Biopolymer transport protein ExbD/TolR (ZMO1715) in Zymomonas mobilis

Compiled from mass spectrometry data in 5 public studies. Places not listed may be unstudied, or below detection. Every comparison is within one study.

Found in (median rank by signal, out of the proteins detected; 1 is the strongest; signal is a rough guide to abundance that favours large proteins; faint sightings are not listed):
  cultured cells; rank 360 of 1500 (5 studies, 170 to 760)

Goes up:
  cellobiose-adapted growth vs glucose growth — cell pellets of Zymomonas mobilis ZM4 expressing Caulobacter crescentus glycosyl hydrolase GH3 — 1.8x (n=3)
  cellobiose-adapted growth vs glucose growth — extracellular fraction (culture supernatant) of Zymomonas mobilis ZM4 expressing Caulobacter crescentus glycosyl hydrolase GH3 — 1.7x (n=3)
  minimal vs rich medium, anaerobic, growth phase — Zymomonas mobilis ZM4 cells grown in minimal medium with glucose vs Zymomonas mobilis ZM4 cells grown in rich medium with glucose — 1.9x (n=3)
  minimal vs rich medium, anaerobic, stationary phase — Zymomonas mobilis ZM4 cells grown in minimal medium with glucose vs Zymomonas mobilis ZM4 cells grown in rich medium with glucose — 2.8x (n=3)

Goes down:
  50% hydrolysate vs minimal medium — Zymomonas mobilis ZM4 cultures grown anaerobically — 2.5x (n=3)
  100% hydrolysate vs minimal medium — Zymomonas mobilis ZM4 cultures grown anaerobically — 3.5x (n=3)